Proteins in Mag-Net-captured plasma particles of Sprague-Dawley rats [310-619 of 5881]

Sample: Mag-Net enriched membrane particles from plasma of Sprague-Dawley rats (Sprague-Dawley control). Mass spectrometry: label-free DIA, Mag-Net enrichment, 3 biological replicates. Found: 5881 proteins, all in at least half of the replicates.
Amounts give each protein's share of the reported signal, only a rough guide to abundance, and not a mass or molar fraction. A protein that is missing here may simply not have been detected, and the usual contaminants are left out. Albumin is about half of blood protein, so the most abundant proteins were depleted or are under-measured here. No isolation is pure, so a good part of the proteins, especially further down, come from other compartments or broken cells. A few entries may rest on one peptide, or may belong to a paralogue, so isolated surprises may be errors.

rank	gene	protein name	share (ppm)	detected in	annotated in
310	Fgfr1	Fibroblast growth factor receptor 1	290	3/3	cell membrane and nucleus
311	Akap1	A-kinase anchor protein 1, mitochondrial	290	3/3	mitochondrion
312	Cd47	Leukocyte surface antigen CD47	280	3/3	cell membrane
313	Psmb10	Proteasome subunit beta type-10	280	3/3	cytoplasm and nucleus
314	ENSRNOG00000067079	Ig-like domain-containing protein	280	3/3	
315	Capzb	F-actin-capping protein subunit beta	280	3/3	cytoplasm and cytoskeleton
316	Myo1g	Myosin IG	280	3/3	
317	Clta	Clathrin light chain A	280	3/3	cytoplasmic vesicle membrane and membrane
318	Psmb5	Proteasome subunit beta type-5	280	3/3	cytoplasm and nucleus
319	Dgkh	Diacylglycerol kinase	280	3/3	
320	Cct3	T-complex protein 1 subunit gamma	280	3/3	cytoplasm
321	Sod2	Superoxide dismutase [Mn], mitochondrial	280	3/3	mitochondrion
322	Actn4	Alpha-actinin-4	270	3/3	nucleus and cytoplasm
323	Cnn3	Calponin-3	270	3/3	
324	Lcp2	Lymphocyte cytosolic protein 2	270	3/3	
325	Dync1h1	Cytoplasmic dynein 1 heavy chain 1	270	3/3	cytoplasm and cytoskeleton
326	Arpc3	Actin-related protein 2/3 complex subunit 3	270	3/3	
327	Adgrf5	Adhesion G protein-coupled receptor F5	270	3/3	cell membrane
328	Rab8a	Ras-related protein Rab-8A	270	3/3	cell membrane and Golgi
329	Ralb	Ras-related protein Ral-B	260	3/3	cell membrane and midbody
330	ENSRNOG00000066004	Tropomyosin	260	3/3	
331	Itga6	Integrin subunit alpha 6	260	3/3	
332	Tbxas1	Thromboxane-A synthase	260	3/3	endoplasmic reticulum
333	Cs	Citrate synthase, mitochondrial	260	3/3	mitochondrion
334	Ganab	Glucosidase II alpha subunit	260	3/3	
335	Cfh	Complement factor H	260	3/3	
336	Tecr	Very-long-chain enoyl-CoA reductase	260	3/3	endoplasmic reticulum
337	Pfn1	Profilin-1	260	3/3	cytoplasm and cytoskeleton
338	Mug2	Murinoglobulin-2	260	3/3	secreted
339	Coro1c	Coronin	250	3/3	
340	Usp5	Ubiquitin carboxyl-terminal hydrolase	250	3/3	
341	Atp5me	ATP synthase F(0) complex subunit e, mitochondrial	250	3/3	mitochondrion
342	Hspd1	60 kDa heat shock protein, mitochondrial	250	3/3	mitochondrion
343	Clec1b	C-type lectin domain family 1 member B	250	3/3	
344	Plxdc2	Plexin domain containing 2	250	3/3	
345	Hba1	Hemoglobin subunit alpha-1/2	250	3/3	
346	Fbln2	Fibulin 2	250	3/3	
347	ENSRNOG00000070192	Ig-like domain-containing protein	250	3/3	
348	Cct6a	Chaperonin containing TCP1 subunit 6A	250	3/3	
349	Sparcl1	SPARC-like protein 1	250	3/3	secreted and extracellular space
350	Arpc2	Actin-related protein 2/3 complex subunit 2	250	3/3	cytoplasm and cytoskeleton
351	Serpina3n	Serine protease inhibitor A3N	250	3/3	secreted
352	Rps27a	Ubiquitin-ribosomal protein eS31 fusion protein	250	3/3	cytoplasm and nucleus
353	Tpm2	Tropomyosin beta chain	250	3/3	cytoplasm and cytoskeleton
354	Rab6a	Ras-related protein Rab-6A	240	3/3	Golgi and cytoplasmic vesicle
355	Tmod3	Tropomodulin 3	240	3/3	
356	Map1	T-kininogen 1	240	3/3	secreted and extracellular space
357	Atp5mf	ATP synthase F(0) complex subunit f, mitochondrial	240	3/3	mitochondrion
358	Pdlim1	PDZ and LIM domain protein 1	240	3/3	cytoplasm and cytoskeleton
359	Psmb6	Proteasome subunit beta type-6	240	3/3	cytoplasm and nucleus
360	Arl6ip5	PRA1 family protein 3	240	3/3	endoplasmic reticulum and cell membrane
361	Ptgs1	Prostaglandin G/H synthase 1	240	3/3	microsome membrane and endoplasmic reticulum
362	Slc25a4	ADP/ATP translocase 1	240	3/3	mitochondrion and membrane
363	Esyt1	Extended synaptotagmin-1	230	3/3	endoplasmic reticulum and cell membrane
364	Pla2g2a	Phospholipase A2, membrane associated	230	3/3	secreted and cell membrane
365	Tgfbi	Transforming growth factor, beta induced	230	3/3	
366	Gnaq	Guanine nucleotide-binding protein G(q) subunit alpha	230	3/3	cell membrane and Golgi
367	Slc14a1	Urea transporter 1	230	3/3	cell membrane and basolateral cell membrane
368	Tspan9	Tetraspanin	230	3/3	
369	Stim1	Stromal interaction molecule 1	230	3/3	cell membrane and endoplasmic reticulum
370	Rab7a	Ras-related protein Rab-7a	230	3/3	cytoplasmic vesicle and phagosome membrane
371	Srrm2	Serine/arginine repetitive matrix 2	230	3/3	
372	Inf2	Inverted formin 2	230	3/3	
373	Rhoa	Transforming protein RhoA	230	3/3	cell membrane and cytoplasm
374	Pltp	Phospholipid transfer protein	230	3/3	
375	Hspa4	Heat shock 70 kDa protein 4	220	3/3	cytoplasm
376	Tcp1	T-complex protein 1 subunit alpha	220	3/3	cytoplasm and cytosol
377	Nbeal2	Neurobeachin-like 2	220	3/3	
378	Wdr1	WD repeat-containing protein 1	220	3/3	cytoplasm and cytoskeleton
379	Tuba1a/Tuba3a	Tubulin alpha-1A chain	220	3/3	cytoplasm and cytoskeleton
380	Src	Proto-oncogene tyrosine-protein kinase Src	220	3/3	cell membrane and mitochondrion
381	Atp5f1c	ATP synthase F(1) complex subunit gamma, mitochondrial	220	3/3	mitochondrion
382	Serpinf2	Serpin family F member 2	220	3/3	
383	Cspg4	Chondroitin sulfate proteoglycan 4	220	3/3	cell membrane and apical cell membrane
384	C1qtnf3	C1q and TNF related 3	220	3/3	
385	Lrp1	Prolow-density lipoprotein receptor-related protein 1	220	3/3	cell membrane and membrane
386	Lrrfip2	Leucine-rich repeat flightless-interacting protein 2	220	3/3	
387	Nedd4	E3 ubiquitin-protein ligase NEDD4	220	3/3	cytoplasm and nucleus
388	Cox5b	Cytochrome c oxidase subunit 5B, mitochondrial	220	3/3	mitochondrion
389	Myh14	Myosin heavy chain 14	220	3/3	
390	Albfm1	Similar to alpha-fetoprotein	210	3/3	
391	F11r	Junctional adhesion molecule A	210	3/3	cell junction and tight junction
392	Pcsk9	Proprotein convertase subtilisin/kexin type 9	210	3/3	cytoplasm and secreted
393	F8	Coagulation factor VIII	210	3/3	
394	Flii	FLII, actin remodeling protein	210	3/3	
395	RT1-Aw2	Class I histocompatibility antigen, Non-RT1.A alpha-1 chain	210	3/3	membrane
396	Copb1	Coatomer subunit beta	210	3/3	cytoplasm and Golgi
397	Arpc1b	Actin-related protein 2/3 complex subunit 1B	210	3/3	cytoplasm and cytoskeleton
398	Rab15	Ras-related protein Rab-15	210	2/3	cell membrane
399	Angptl6	Angiopoietin-like 6	210	3/3	
400	Vasp	Vasodilator-stimulated phosphoprotein	210	3/3	
401	Fcmr	Immunoglobulin mu Fc receptor	210	3/3	cell membrane and early endosome membrane
402	Psap	Prosaposin	210	3/3	lysosome and secreted
403	Kpnb1	Importin subunit beta-1	210	3/3	cytoplasm and nucleus
404	Stxbp2	Syntaxin-binding protein 2	210	3/3	
405	Vapa	Vesicle-associated membrane protein-associated protein A	210	3/3	endoplasmic reticulum and cell membrane
406	Sacm1l	Phosphatidylinositol-3-phosphatase SAC1	210	3/3	endoplasmic reticulum and Golgi
407	Lnpk	Endoplasmic reticulum junction formation protein lunapark	200	3/3	
408	Unc13d	Protein unc-13 homolog D	200	3/3	cytoplasm and membrane
409	Napa	Alpha-soluble NSF attachment protein	200	3/3	cell membrane
410	Rab1b	Ras-related protein Rab-1B	200	3/3	cytoplasm and membrane
411	Ptprg	protein-tyrosine-phosphatase	200	3/3	
412	Fnbp1l	Formin-binding protein 1-like	200	3/3	cytoplasm and cytoskeleton
413	Slc25a24	Solute carrier family 25 member 24	200	3/3	
414	Reln	Reelin	200	3/3	secreted and extracellular space
415	AC098459.1	L-lactate dehydrogenase	200	3/3	
416	ENSRNOG00000064245	Ig-like domain-containing protein	200	3/3	
417	Cox6c2	Cytochrome c oxidase subunit 6C-2	200	3/3	mitochondrion
418	Prdx3	Thioredoxin-dependent peroxide reductase, mitochondrial	200	3/3	mitochondrion and cytoplasm
419	Wipf1	WAS/WASL-interacting protein family member 1	200	3/3	cytoplasmic vesicle and cytoplasm
420	Pip4k2a	Phosphatidylinositol 5-phosphate 4-kinase type-2 alpha	200	3/3	cell membrane and nucleus
421	Vdac1	Non-selective voltage-gated ion channel VDAC1	200	3/3	mitochondrion and cell membrane
422	Glycam1	Glycosylation-dependent cell adhesion molecule 1	200	3/3	cell membrane
423	ENSRNOG00000070933	Ig-like domain-containing protein	200	3/3	
424	Emilin1	Elastin microfibril interfacer 1	200	3/3	
425	Cyfip1	Cytoplasmic FMR1-interacting protein	200	3/3	
426	Cct8	T-complex protein 1 subunit theta	200	3/3	
427	Spp1	Osteopontin	190	3/3	secreted
428	Eno1	Alpha-enolase	190	3/3	cytoplasm and cell membrane
429	Hk1	Hexokinase-1	190	3/3	mitochondrion and cytoplasm
430	Cavin1	Caveolae-associated protein 1	190	3/3	membrane and caveola
431	Cotl1	Coactosin-like protein	190	3/3	cytoplasm and cytoskeleton
432	Cfi	Complement factor I	190	3/3	secreted and extracellular space
433	Fcer1g	High affinity immunoglobulin epsilon receptor subunit gamma	190	3/3	cell membrane
434	ENSRNOG00000064086	Ig-like domain-containing protein	190	3/3	
435	Prkca	Protein kinase C alpha type	190	3/3	cytoplasm and cell membrane
436	Ltbp1	Latent-transforming growth factor beta-binding protein 1	190	3/3	secreted and extracellular space
437	Rplp2	Large ribosomal subunit protein P2	190	3/3	
438	Tnik	TRAF2 and NCK interacting kinase	190	3/3	
439	Aldh2	Aldehyde dehydrogenase, mitochondrial	190	3/3	mitochondrion
440	Rab5a	Ras-related protein Rab-5A	190	3/3	cell membrane and early endosome membrane
441	Nlrx1	NLR family member X1	180	3/3	mitochondrion
442	Capza2	F-actin-capping protein subunit alpha-2	180	3/3	
443	Dstn	Destrin	180	3/3	
444	Pde3a	cGMP-inhibited 3',5'-cyclic phosphodiesterase 3A	180	3/3	membrane and cytoplasm
445	Slc44a2	Choline transporter-like protein 2	180	3/3	cell membrane and mitochondrion
446	Cct4	T-complex protein 1 subunit delta	180	3/3	cytoplasm and melanosome
447	Taok3	Serine/threonine-protein kinase TAO3	180	3/3	cytoplasm and cell membrane
448	RT1-CE1	RT1 class Ia, locus A2	180	3/3	
449	Myo1c	Unconventional myosin-Ic	180	3/3	cytoplasm and nucleus
450	Ptprj	protein-tyrosine-phosphatase	180	3/3	
451	Hcls1	Hematopoietic cell specific Lyn substrate 1	180	3/3	
452	Pdcd10	Programmed cell death protein 10	180	3/3	cytoplasm and Golgi
453	Tfpi	Tissue factor pathway inhibitor	180	3/3	secreted
454	Actr3	Actin-related protein 3	180	3/3	cytoplasm and cytoskeleton
455	Agt	Angiotensinogen	180	3/3	secreted
456	ENSRNOG00000065690	Ig-like domain-containing protein	180	3/3	
457	Purb	Transcriptional regulator protein Pur-beta	180	3/3	nucleus
458	AABR07044388.2	Tenascin XB	180	3/3	
459	Scamp5	Secretory carrier-associated membrane protein 5	180	3/3	cell membrane and Golgi
460	Slc44a1	Choline transporter-like protein 1	180	3/3	cell membrane and mitochondrion
461	Utrn	Utrophin	180	3/3	postsynaptic cell membrane and cytoplasm
462	Ppp1ca	Serine/threonine-protein phosphatase PP1-alpha catalytic subunit	180	3/3	cytoplasm and nucleus
463	Kctd12	Potassium channel tetramerization domain containing 12	180	3/3	
464	Myadm	Myeloid-associated differentiation marker	180	3/3	membrane
465	Aldoa	Fructose-bisphosphate aldolase A	180	3/3	cytoplasm and myofibril
466	Exoc3l4	Exocyst complex component 3-like 4	180	3/3	
467	Flt4	Vascular endothelial growth factor receptor 3	170	3/3	cell membrane and cytoplasm
468	Atp5po	ATP synthase peripheral stalk subunit OSCP, mitochondrial	170	3/3	mitochondrion
469	Stk24	Serine/threonine-protein kinase 24	170	3/3	cytoplasm and nucleus
470	Cd84	CD84 molecule	170	3/3	
471	Arhgap6	Rho GTPase activating protein 6	170	3/3	
472	ENSRNOG00000066380	Ig-like domain-containing protein	170	3/3	
473	Ndufa4	NDUFA4, mitochondrial complex associated	170	3/3	
474	Clip2	CAP-Gly domain-containing linker protein 2	170	3/3	cytoplasm and cytoskeleton
475	Ppib	Peptidyl-prolyl cis-trans isomerase B	170	3/3	endoplasmic reticulum and melanosome
476	Cct7	T-complex protein 1 subunit eta	170	3/3	
477	Pkm	Pyruvate kinase PKM	170	3/3	cytoplasm and nucleus
478	Eif2s1	Eukaryotic translation initiation factor 2 subunit 1	170	3/3	cytoplasm and stress granule
479	Phb1	Prohibitin 1	170	3/3	mitochondrion and nucleus
480	Prg4	Proteoglycan 4	170	3/3	
481	Gucy1a1	Guanylate cyclase soluble subunit alpha-1	170	3/3	cytoplasm
482	Smpdl3b	Acid sphingomyelinase-like phosphodiesterase	170	3/3	
483	Dctn2	Dynactin subunit 2	170	3/3	cytoplasm and cytoskeleton
484	Add1	Alpha-adducin	170	3/3	cytoplasm and cytoskeleton
485	Fhod1	Formin homology 2 domain containing 1	170	3/3	
486	Cd34	CD34 molecule	170	3/3	
487	Eif3c	Eukaryotic translation initiation factor 3 subunit C	170	3/3	cytoplasm
488	Serpinb6a	Serpin family B member 6A	170	3/3	
489	Pigr	Polymeric immunoglobulin receptor	170	3/3	cell membrane and secreted
490	ENSRNOG00000062392	Ig-like domain-containing protein	170	3/3	
491	Rap1a	Ras-related protein Rap-1A	170	3/3	cell membrane and cytoplasm
492	Ehd3	EH domain-containing protein 3	160	3/3	recycling endosome membrane and cell membrane
493	Copg1	Coatomer subunit gamma-1	160	3/3	cytoplasm and cytosol
494	Mapre1	Microtubule-associated protein RP/EB family member 1	160	3/3	cytoplasm and cytoskeleton
495	RGD1564696	Ig-like domain-containing protein	160	3/3	
496	Fxr1	RNA-binding protein FXR1	160	3/3	cytoplasm and cytoplasmic ribonucleoprotein granule
497	Ubash3b	Ubiquitin associated and SH3 domain containing, B	160	3/3	
498	Ces1c	Carboxylesterase 1C	160	3/3	endoplasmic reticulum
499	Lasp1	LIM and SH3 domain protein 1	160	3/3	cytoplasm and cell cortex
500	St13	Hsc70-interacting protein	160	3/3	cytoplasm
501	Arhgdia	Rho GDP-dissociation inhibitor 1	160	3/3	cytoplasm
502	Sfxn1	Sideroflexin-1	160	3/3	mitochondrion
503	Cog8	Conserved oligomeric Golgi complex subunit 8	160	3/3	
504	Prkaca	cAMP-dependent protein kinase catalytic subunit alpha	160	3/3	cytoplasm and cell membrane
505	Serpinb10	Serpin B10	160	3/3	nucleus and cytoplasm
506	Cd151	CD151 antigen	160	3/3	cell membrane
507	ENSRNOG00000066904	Immunoglobulin V-set domain-containing protein	160	3/3	
508	Atp5pb	ATP synthase peripheral stalk subunit b, mitochondrial	160	3/3	mitochondrion
509	Itgav	Integrin subunit alpha V	160	3/3	
510	AABR07034730.2	Ig-like domain-containing protein	160	3/3	
511	Daam1	Dishevelled associated activator of morphogenesis 1	160	3/3	
512	Cdc42	Cell division control protein 42 homolog	160	3/3	cell membrane and midbody
513	Ampd2	AMP deaminase 2	160	3/3	
514	Mtor	Serine/threonine-protein kinase mTOR	150	3/3	lysosome and endoplasmic reticulum
515	Txn	Thioredoxin	150	3/3	nucleus and cytoplasm
516	Cog4	Conserved oligomeric Golgi complex subunit 4	150	3/3	
517	Lipo1	Lipase	150	3/3	
518	Nme2	Nucleoside diphosphate kinase B	150	3/3	cytoplasm and cell projection
519	Pfkp	ATP-dependent 6-phosphofructokinase, platelet type	150	3/3	cytoplasm
520	Gpx1	Glutathione peroxidase 1	150	3/3	cytoplasm and mitochondrion
521	Kalrn	Kalirin	150	3/3	cytoplasm and cytoskeleton
522	Crim1	Cysteine rich transmembrane BMP regulator 1	150	3/3	
523	Atp5f1d	ATP synthase F(1) complex subunit delta, mitochondrial	150	3/3	mitochondrion
524	Actr1a	Alpha-centractin	150	3/3	cytoplasm and cytoskeleton
525	Copb2	Coatomer subunit beta'	150	3/3	cytoplasm and cytosol
526	Uso1	General vesicular transport factor p115	150	3/3	cytoplasm and cytosol
527	Wdr44	WD repeat-containing protein 44	150	3/3	cytoplasm and cytosol
528	Wasf2	Wiskott-Aldrich syndrome protein family member	150	3/3	
529	Fbxw17	F-box and WD-40 domain protein 17	150	3/3	
530	Cracd	Capping protein inhibiting regulator of actin dynamics	150	3/3	
531	Abhd16a	Phosphatidylserine lipase ABHD16A	150	3/3	membrane
532	Cass4	Cas scaffold protein family member 4	150	3/3	
533	Hgfac	HGF activator	150	3/3	
534	Macf1	Microtubule-actin cross-linking factor 1	150	3/3	cytoplasm and cytoskeleton
535	Tgfb1i1	Transforming growth factor beta-1-induced transcript 1 protein	150	3/3	cell junction and focal adhesion
536	Klkb1	Plasma kallikrein	150	3/3	secreted
537	ENSRNOG00000069838	Ig-like domain-containing protein	150	3/3	
538	Nherf1	Na(+)/H(+) exchange regulatory cofactor NHE-RF1	150	3/3	cytoplasm and apical cell membrane
539	Fhl3	Four and a half LIM domains 3	150	3/3	
540	Hadha	Trifunctional enzyme subunit alpha, mitochondrial	150	3/3	mitochondrion
541	Kars1	Lysine--tRNA ligase	150	3/3	cytoplasm and cytosol
542	Clic1	Chloride intracellular channel protein 1	150	3/3	nucleus and cytoplasm
543	Clint1	Clathrin interactor 1	150	3/3	
544	Strn	Striatin	150	3/3	cytoplasm and membrane
545	Ostf1	Osteoclast-stimulating factor 1	150	3/3	cytoplasm
546	Rgs18	Regulator of G-protein signaling 18	150	3/3	cytoplasm
547	Ckb	Creatine kinase B-type	150	3/3	cytoplasm and cytosol
548	Atp1a1	Sodium/potassium-transporting ATPase subunit alpha-1	150	3/3	cell membrane and basolateral cell membrane
549	Inhca	Similar to RIKEN cDNA 1300017J02	150	3/3	
550	Cct5	T-complex protein 1 subunit epsilon	140	3/3	cytoplasm and cytoskeleton
551	ENSRNOG00000066814	Ig-like domain-containing protein	140	3/3	
552	Itgb2	Integrin beta	140	3/3	
553	Rab27a	Ras-related protein Rab-27A	140	3/3	membrane and melanosome
554	Nucb2	Nucleobindin-2	140	3/3	Golgi and endoplasmic reticulum
555	Mapk1	Mitogen-activated protein kinase 1	140	3/3	cytoplasm and cytoskeleton
556	Eef1a1	Elongation factor 1-alpha 1	140	3/3	cytoplasm and nucleus
557	Rras	Ras-related protein R-Ras	140	3/3	cell membrane
558	Septin7	Septin-7	140	3/3	cytoplasm and chromosome
559	Add3	Gamma-adducin	140	3/3	cytoplasm and cytoskeleton
560	Itga2	Integrin subunit alpha 2	140	3/3	
561	Uqcrc1	Cytochrome b-c1 complex subunit 1, mitochondrial	140	3/3	mitochondrion
562	Etf1	Eukaryotic peptide chain release factor subunit 1	140	3/3	cytoplasm
563	Hck	Tyrosine-protein kinase HCK	140	3/3	cytoplasmic vesicle and secretory vesicle
564	Nckap1	Nck-associated protein 1	140	3/3	cell membrane and cell projection
565	Capn1	Calpain-1 catalytic subunit	140	3/3	cytoplasm and cell membrane
566	Actr2	Actin-related protein 2	140	3/3	cytoplasm and cytoskeleton
567	Acat1	Acetyl-CoA acetyltransferase, mitochondrial	140	3/3	mitochondrion
568	Itgax	Integrin subunit alpha X	140	3/3	
569	Uggt1	UDP-glucose:glycoprotein glucosyltransferase 1	140	3/3	endoplasmic reticulum
570	Icoslg	Inducible T-cell co-stimulator ligand	140	3/3	
571	Eif3l	Eukaryotic translation initiation factor 3 subunit L	140	3/3	
572	Diaph1	Protein diaphanous homolog 1	140	3/3	cell membrane and cell projection
573	Cct2	T-complex protein 1 subunit beta	140	3/3	cytoplasm
574	Eif3b	Eukaryotic translation initiation factor 3 subunit B	140	3/3	cytoplasm and stress granule
575	Kif5b	Kinesin-1 heavy chain	140	3/3	cytoplasm and cytoskeleton
576	Vcam1	Vascular cell adhesion protein 1	140	3/3	cell membrane and secreted
577	Reep5	Receptor expression-enhancing protein 5	140	3/3	endoplasmic reticulum and sarcoplasmic reticulum membrane
578	Cnst	Consortin, connexin sorting protein	140	3/3	
579	Afm	Afamin	140	3/3	secreted
580	Eml1	Echinoderm microtubule-associated protein-like 1	140	3/3	cytoplasm and perinuclear region
581	Cmtm3	CKLF-like MARVEL transmembrane domain containing 3	140	3/3	
582	Apaf1	Apoptotic protease-activating factor 1	130	3/3	cytoplasm
583	Rhog	Ras homolog family member G	130	3/3	
584	Rpl15	Large ribosomal subunit protein eL15	130	3/3	cytoplasm
585	C6	Complement component C6	130	3/3	secreted and target cell membrane
586	Ly6c	Ly6-C antigen	130	3/3	
587	Actn3	Actinin alpha 3	130	3/3	
588	Ppp2r1b	Serine/threonine-protein phosphatase 2A 65 kDa regulatory subunit A beta isoform	130	3/3	
589	LOC100361907	Cfh protein	130	3/3	
590	C8b	Complement component C8 beta chain	130	3/3	secreted and target cell membrane
591	Rpn1	Dolichyl-diphosphooligosaccharide--protein glycosyltransferase subunit 1	130	3/3	endoplasmic reticulum
592	Rock2	Rho-associated protein kinase 2	130	3/3	cytoplasm and cell membrane
593	Dctn1	Dynactin subunit 1	130	3/3	cytoplasm and cytoskeleton
594	Serpina3m	Serine protease inhibitor A3M	130	3/3	secreted
595	Rap2b	Ras-related protein Rap-2b	130	3/3	recycling endosome membrane
596	Cycs	Cytochrome c, somatic	130	3/3	mitochondrion
597	Anp32a	Acidic leucine-rich nuclear phosphoprotein 32 family member A	130	3/3	nucleus and cytoplasm
598	Lrrfip1	Leucine-rich repeat flightless-interacting protein 1	130	3/3	nucleus and cytoplasm
599	AABR07065823.2	Ig-like domain-containing protein	130	3/3	
600	F12	Coagulation factor XII	130	3/3	secreted
601	Mapk14	Mitogen-activated protein kinase 14	130	3/3	cytoplasm and nucleus
602	Arf2	ADP-ribosylation factor 2	130	3/3	Golgi
603	Mvp	Major vault protein	130	3/3	cytoplasm and nucleus
604	Slc6a4	Sodium-dependent serotonin transporter	130	3/3	cell membrane and endomembrane system
605	Capza1	F-actin-capping protein subunit alpha-1	130	3/3	cytoplasm and cytoskeleton
606	Ap3s1	Adaptor related protein complex 3 subunit sigma 1	130	3/3	
607	Ptges3l	Prostaglandin E synthase 3 like	130	3/3	
608	Cnmd	Leukocyte cell-derived chemotaxin 1	130	3/3	secreted and extracellular space
609	Pmel	Premelanosome protein	130	3/3	
610	Arf5	ADP-ribosylation factor 5	130	3/3	Golgi and cytoplasm
611	Usp9x	ubiquitinyl hydrolase 1	130	3/3	
612	Pygl	Glycogen phosphorylase, liver form	130	3/3	cytoplasm and cytosol
613	Psmc1	26S proteasome regulatory subunit 4	130	3/3	cytoplasm and nucleus
614	Nnt	proton-translocating NAD(P)(+) transhydrogenase	130	3/3	
615	Nid1	Nidogen-1	130	3/3	secreted and extracellular space
616	Prdx5	Peroxiredoxin-5, mitochondrial	130	3/3	mitochondrion and cytoplasm
617	Ehbp1l1	EH domain binding protein 1-like 1	130	3/3	
618	C8a	Complement C8 alpha chain	120	3/3	
619	Eif3e	Eukaryotic translation initiation factor 3 subunit E	120	3/3	cytoplasm and nucleus